Sus scrofa PPT1 (Palmitoyl-protein thioesterase 1)

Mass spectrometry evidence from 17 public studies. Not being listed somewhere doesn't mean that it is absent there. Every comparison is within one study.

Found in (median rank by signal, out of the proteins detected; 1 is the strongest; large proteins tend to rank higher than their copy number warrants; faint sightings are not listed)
- pancreas; rank 840 of 6500 (2 studies, 810 to 870)
- pituitary gland; rank 930 of 6400 (1 study)
- lung; rank 1100 of 4600 (1 study)
- peripheral blood mononuclear cells; rank 960 of 2800 (1 study)
- cerebral cortex; rank 1200 of 4600 (1 study)
- pancreatic ductal organoids; rank 1800 of 8300 (1 study)
- lung; rank 1600 of 6100 (1 study)
- artery; rank 990 of 2100 (1 study)
- airway leukocytes; rank 1200 of 2400 (1 study)
- granulosa cells; rank 1400 of 3100 (1 study)
- anterior pituitary cells; rank 2300 of 6400 (1 study)
- caudate nucleus; rank 2100 of 5100 (1 study)
- heart left ventricle; rank 1800 of 3500 (1 study)
- kidney; rank 2100 of 3300 (1 study)
- endometrium; rank 2800 of 5100 (1 study)
- liver; rank 3200 of 5600 (1 study)
- longissimus dorsi muscle; rank 3500 of 5100 (1 study)